## Skp1 (S-phase kinase-associated protein 1), Mus musculus (entries 1 to 221 of 443)

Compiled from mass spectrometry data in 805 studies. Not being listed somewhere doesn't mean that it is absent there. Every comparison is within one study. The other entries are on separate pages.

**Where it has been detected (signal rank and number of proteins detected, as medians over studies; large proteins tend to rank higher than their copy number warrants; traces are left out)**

* oocytes and preimplantation embryos	no. 4 of 2600 (1 study)
* oocytes	no. 17 of 2000 (8 studies, middle half 13 to 26)
* 1-cell embryo	no. 17 of 2000 (2 studies, 15 to 19)
* 2-cell embryo	no. 18 of 1800 (2 studies, 14 to 23)
* full-grown oocytes	no. 24 of 3200 (2 studies, 14 to 35)
* metaphase II oocytes	no. 19 of 1600 (1 study)
* germinal vesicle oocytes	no. 42 of 3800 (2 studies, 21 to 62)
* 8-cell embryo	no. 32 of 1900 (4 studies, 21 to 240)
* 4-cell embryo	no. 32 of 1700 (4 studies, 18 to 140)
* morula	no. 41 of 2400 (4 studies, 11 to 220)
* MII oocytes	no. 66 of 3800 (4 studies, 6 to 450)
* blastocyst	no. 77 of 4200 (5 studies, 26 to 1800)
* cochlea	no. 56 of 1300 (1 study)
* mini-oocytes	no. 180 of 6000 (1 study)
* hepatoma cells	no. 240 of 8600 (1 study)
* trachea	no. 93 of 1300 (1 study)
* E0771 cells	no. 200 of 6000 (1 study)
* midbrain	no. 210 of 5100 (1 study)
* peripheral nerve	no. 180 of 2900 (1 study)
* cortico-hippocampal neurons	no. 210 of 3800 (1 study)
* pluripotent stem cells	no. 290 of 7000 (1 study)
* dorsal root ganglion	no. 310 of 7900 (3 studies, 310 to 480)
* late 2-cell embryo	no. 270 of 5200 (2 studies, 130 to 410)
* mast cells	no. 300 of 6600 (1 study)
* late 1-cell embryo	no. 280 of 5200 (2 studies, 140 to 420)
* pancreatic cancer cells	no. 350 of 7100 (1 study)
* astrocytes	no. 350 of 6800 (2 studies, 260 to 430)
* orthotopic ovarian tumor	no. 130 of 930 (1 study)
* CGR8 cells	no. 350 of 6000 (1 study)
* renal proximal tubule cells	no. 210 of 2000 (1 study)
* embryo	no. 340 of 5400 (2 studies, 70 to 600)
* cortical GFP-negative cells	no. 320 of 3900 (2 studies)
* pancreatic epithelial cells	no. 380 of 5400 (1 study)
* cortical neurons (Mus musculus with West Nile virus)	no. 360 of 4800 (1 study)
* round spermatids	no. 410 of 6100 (2 studies, 360 to 460)
* Neuro-2a cells	no. 440 of 6900 (3 studies, 400 to 710)
* lung adenocarcinoma cells	no. 400 of 5500 (1 study)
* gonadal white adipocytes	no. 470 of 7600 (1 study)
* neural stem cells	no. 340 of 4000 (3 studies, 340 to 810)
* spinal cord	no. 310 of 3300 (5 studies, 140 to 1300)
* neuroblastoma tumor	no. 500 of 8200 (2 studies, 420 to 580)
* cortical astrocytes	no. 360 of 3900 (2 studies, 140 to 590)
* cultured hippocampal neurons	no. 410 of 4400 (1 study)
* spermatocytes	no. 530 of 7000 (1 study)
* muscle stem cells	no. 490 of 5900 (2 studies, 230 to 750)
* cortical cultures (Mus musculus with Human alphaherpesvirus 1)	no. 420 of 4100 (1 study)
* tendon	no. 400 of 3600 (1 study)
* fetal liver HSPCs	no. 410 of 3800 (1 study)
* sciatic nerve	no. 500 of 5500 (6 studies, 180 to 880)
* hypothalamus	no. 420 of 3900 (9 studies, middle half 260 to 530)
* GT1-7 cells	no. 410 of 3700 (1 study)
* granulosa cells	no. 380 of 3200 (1 study)
* small cell lung cancer cells	no. 520 of 5700 (1 study)
* muscle-tendon junction	no. 400 of 3400 (1 study)
* hippocampal CA pyramidal cell layer	no. 420 of 3800 (1 study)
* cortical cultures	no. 360 of 2700 (2 studies)
* C2C12 myoblasts	no. 290 of 1700 (1 study)
* cortical neurons	no. 510 of 5200 (8 studies, middle half 360 to 900)
* cortex	no. 410 of 3400 (4 studies, 340 to 570)
* testis	no. 530 of 5500 (8 studies, middle half 430 to 780)
* cardiac outflow tract	no. 570 of 6200 (1 study)
* cerebral cortex	no. 520 of 4800 (14 studies, middle half 450 to 640)
* cerebral microvessels	no. 370 of 2300 (1 study)
* diaphragm	no. 600 of 6100 (1 study)
* embryo head	no. 660 of 7400 (1 study)
* γδT17 cells	no. 610 of 6100 (1 study)
* prefrontal cortex	no. 590 of 5600 (4 studies, 280 to 780)
* anterior presomitic mesoderm	no. 690 of 7500 (1 study)
* somites	no. 690 of 7500 (1 study)
* dentate gyrus granule cell layer	no. 490 of 3700 (1 study)
* striatum	no. 550 of 4700 (9 studies, middle half 520 to 720)
* preCFU-E bone marrow progenitors	no. 540 of 4400 (1 study)
* brain	no. 560 of 4700 (44 studies, middle half 410 to 770)
* lens fiber cells	no. 400 of 2300 (1 study)
* spinal cord stem cell cultures	no. 590 of 4900 (1 study)
* intestine	no. 660 of 6000 (4 studies, 250 to 920)
* Renca cells	no. 260 of 920 (1 study)
* thymus	no. 760 of 7800 (3 studies, 550 to 1100)
* pancreatic islets	no. 650 of 5700 (6 studies, 410 to 2400)
* hippocampus	no. 550 of 4100 (44 studies, middle half 440 to 690)
* pre-B cells	no. 470 of 3000 (2 studies, 220 to 720)
* calvarial osteoblasts	no. 600 of 4800 (1 study)
* posterior presomitic mesoderm	no. 740 of 7400 (1 study)
* cerebellum	no. 520 of 3600 (9 studies, middle half 490 to 750)
* podocytes	no. 650 of 5500 (2 studies, 550 to 740)
* ovary	no. 730 of 6900 (2 studies, 160 to 1300)
* abscess interface (Mus musculus with Staphylococcus aureus)	no. 420 of 2200 (1 study)
* glomeruli	no. 880 of 9700 (1 study)
* kidney glomerulus	no. 840 of 8800 (1 study)
* skin fibroblasts	no. 660 of 5400 (1 study)
* peritoneal macrophages	no. 750 of 6800 (1 study)
* neocortex	no. 660 of 5100 (1 study)
* Pfa1 cells	no. 590 of 4100 (1 study)
* embryonic stem cells	no. 650 of 4900 (26 studies, middle half 350 to 740)
* splenic red pulp macrophages	no. 750 of 6400 (1 study)
* neural progenitor cells	no. 460 of 2400 (3 studies, 220 to 460)
* C2C12 myotubes	no. 580 of 3700 (4 studies, 520 to 1700)
* kidney abscess (Mus musculus with Staphylococcus aureus)	no. 440 of 2100 (1 study)
* retinal progenitor cells	no. 660 of 4700 (1 study)
* preMegE bone marrow progenitors	no. 620 of 4200 (1 study)
* marginal zone B cells	no. 680 of 4900 (1 study)
* spinal cord neural stem cells	no. 720 of 5400 (1 study)
* splenic marginal zone B cells	no. 680 of 4900 (1 study)
* LSK hematopoietic stem and progenitor cells	no. 380 of 1500 (1 study)
* gonadal adipose tissue	no. 780 of 6400 (1 study)
* small intestine	no. 770 of 6000 (2 studies, 500 to 1100)
* forebrain	no. 690 of 4700 (2 studies, 460 to 920)
* pancreatic cancer organoids	no. 720 of 5100 (1 study)
* epididymal white adipose tissue	no. 750 of 5500 (4 studies, 630 to 860)
* ventral tegmental area	no. 570 of 3200 (1 study)
* Hoxb8 progenitor cells	no. 700 of 4800 (1 study)
* spermatogonia	no. 780 of 5900 (2 studies, 600 to 970)
* lung fibroblasts	no. 860 of 7100 (1 study)
* neural retina	no. 800 of 6200 (2 studies, 770 to 840)
* hematopoietic progenitor cells	no. 830 of 6600 (1 study)
* NSC-34 cells	no. 820 of 6300 (1 study)
* suprachiasmatic nucleus	no. 400 of 1500 (1 study)
* intestinal smooth muscle	no. 320 of 960 (1 study)
* macrophages	no. 770 of 5500 (2 studies, 660 to 880)
* Paneth cells	no. 710 of 4600 (1 study)
* Hepa 1-6 cells	no. 920 of 7800 (1 study)
* B16-F10 cells	no. 900 of 7400 (1 study)
* Ba/F3 cells	no. 740 of 4900 (3 studies, 560 to 740)
* thalamus	no. 410 of 1500 (1 study)
* large intestine	no. 900 of 7300 (1 study)
* caudate putamen	no. 410 of 1500 (1 study)
* CD8+ T cells	no. 860 of 6500 (15 studies, middle half 770 to 1200)
* gastruloids	no. 760 of 5000 (1 study)
* retina	no. 720 of 4500 (12 studies, middle half 550 to 1200)
* stomach	no. 950 of 7700 (3 studies, 660 to 1000)
* motor cortex	no. 500 of 2100 (1 study)
* medial forebrain bundle	no. 420 of 1500 (1 study)
* activated splenocytes	no. 800 of 5000 (1 study)
* head	no. 850 of 5800 (1 study)
* Paneth cells (Mus musculus with Salmonella enterica)	no. 760 of 4600 (1 study)
* bEnd.3 cells	no. 830 of 5300 (2 studies, 520 to 1100)
* embryonic cerebral cortex	no. 890 of 6200 (2 studies, 620 to 1200)
* corpus callosum	no. 810 of 5100 (2 studies, 510 to 1100)
* microglia	no. 880 of 6000 (9 studies, middle half 810 to 1100)
* lens	no. 640 of 3100 (2 studies, 480 to 790)
* spleen	no. 910 of 6300 (12 studies, middle half 670 to 1100)
* ventral mesencephalon	no. 440 of 1500 (1 study)
* bone marrow pro/pre-B cells	no. 760 of 4200 (1 study)
* iKras PDAC cells	no. 850 of 5100 (1 study)
* reticulocytes	no. 530 of 2000 (1 study)
* nucleus accumbens	no. 490 of 1700 (4 studies, 380 to 1000)
* spleen T cells	no. 690 of 3300 (1 study)
* embryonic fibroblasts	no. 890 of 5500 (25 studies, middle half 700 to 1200)
* 3T3-L1 adipocytes	no. 660 of 3000 (1 study)
* tibialis anterior muscle	no. 540 of 2000 (3 studies, 490 to 1000)
* intestinal epithelial cells	no. 1000 of 7300 (1 study)
* NIH-3T3 cells	no. 830 of 4600 (8 studies, middle half 600 to 1000)
* lung	no. 920 of 5700 (19 studies, middle half 770 to 1400)
* KPK cells	no. 740 of 3700 (1 study)
* femur	no. 980 of 6200 (1 study)
* NCU10K cells	no. 740 of 3600 (1 study)
* T cells	no. 880 of 5100 (4 studies, 580 to 1500)
* AML12 cells	no. 800 of 4100 (3 studies, 790 to 830)
* CD4+ T cells	no. 980 of 6100 (9 studies, middle half 650 to 1100)
* AML cells	no. 950 of 5600 (1 study)
* kidney tubules	no. 990 of 6100 (2 studies, 890 to 1100)
* muscle	no. 760 of 3500 (1 study)
* subcutaneous white adipose tissue	no. 1000 of 6100 (3 studies, 830 to 1300)
* pelvis	no. 1000 of 6100 (1 study)
* CLU177 cells	no. 840 of 4100 (1 study)
* forearm bone	no. 1000 of 6400 (1 study)
* prostate	no. 730 of 3100 (2 studies, 680 to 780)
* RIL-175 cells	no. 590 of 1900 (1 study)
* BV-2 cells	no. 1100 of 6000 (5 studies, 660 to 1300)
* blood progenitor cells	no. 1200 of 8300 (1 study)
* mIMCD-3 cells	no. 980 of 5100 (2 studies, 610 to 1300)
* natural killer cells	no. 930 of 4600 (2 studies, 460 to 1400)
* kidney medullary cells	no. 900 of 4200 (1 study)
* right ventricle	no. 960 of 4800 (4 studies, 700 to 1200)
* skeletal muscle	no. 800 of 3300 (15 studies, middle half 480 to 1000)
* intestinal organoids	no. 950 of 4600 (3 studies, 600 to 1300)
* brain interstitial fluid	no. 320 of 510 (1 study)
* gastrocnemius muscle	no. 830 of 3400 (5 studies, 500 to 1700)
* muscle satellite cells	no. 740 of 2700 (1 study)
* MIN6 cells	no. 1100 of 5600 (2 studies, 980 to 1200)
* brainstem	no. 1000 of 5000 (2 studies, 430 to 1600)
* inhibitory forebrain neurons	no. 900 of 3800 (1 study)
* left ventricle	no. 1000 of 4800 (5 studies, 600 to 1100)
* hippocampal neurons	no. 1300 of 7300 (2 studies, 630 to 1900)
* cerebrospinal fluid	no. 650 of 1900 (3 studies, 520 to 830)
* liver sinusoidal endothelial cells	no. 1200 of 6500 (1 study)
* mammary tumor cells	no. 780 of 2800 (2 studies, 470 to 1100)
* glomerular endothelial cells	no. 940 of 4000 (1 study)
* intestinal crypt (Paneth cell-enriched)	no. 470 of 1000 (1 study)
* lung tumor	no. 1100 of 5000 (2 studies, 870 to 1200)
* B16 cells	no. 1100 of 5600 (1 study)
* cytotoxic T cells	no. 1200 of 6600 (5 studies, 1200 to 1500)
* frontal cortex	no. 800 of 2800 (2 studies, 120 to 1500)
* Hoxb8-derived macrophages	no. 1100 of 5100 (2 studies, 870 to 1300)
* olfactory bulb	no. 810 of 2800 (1 study)
* quadriceps muscle	no. 860 of 3100 (3 studies, 490 to 980)
* hematopoietic stem cells	no. 600 of 1500 (3 studies, 580 to 720)
* cecum	no. 1000 of 4200 (1 study)
* brown adipose tissue	no. 1100 of 4600 (9 studies, middle half 850 to 1600)
* MutuDC cells	no. 1300 of 6400 (1 study)
* forebrain excitatory neurons	no. 1100 of 4700 (1 study)
* kidney	no. 1200 of 5200 (23 studies, middle half 910 to 1400)
* Th2 cells	no. 1400 of 7200 (2 studies, 710 to 2000)
* mesangial cells	no. 950 of 3500 (1 study)
* soleus muscle	no. 1100 of 4200 (7 studies, 330 to 2000)
* blood plasma	no. 720 of 1900 (2 studies, 700 to 730)
* jejunum	no. 1200 of 5400 (3 studies, 790 to 1400)
* brain endothelial cells	no. 1100 of 4300 (5 studies, 900 to 1100)
* fibroblasts	no. 1300 of 6400 (2 studies, 1100 to 1500)
* primary neurons	no. 1200 of 5000 (2 studies, 440 to 1900)
* MPC3 cells	no. 830 of 2500 (1 study)
* left atrium	no. 1200 of 5500 (1 study)
* primary myoblasts	no. 1200 of 5000 (2 studies, 1100 to 1300)
* heart	no. 1000 of 3600 (33 studies, middle half 770 to 1200)
* MEF cells	no. 1200 of 5100 (1 study)
* liver	no. 1200 of 4800 (86 studies, middle half 900 to 1400)
* mixed forebrain culture	no. 980 of 3300 (1 study)
* rectus femoris muscle	no. 880 of 2700 (1 study)
* alveolar macrophages	no. 1100 of 4000 (1 study)
* blood basophils	no. 1000 of 3700 (1 study)
* pericytes	no. 1200 of 5000 (1 study)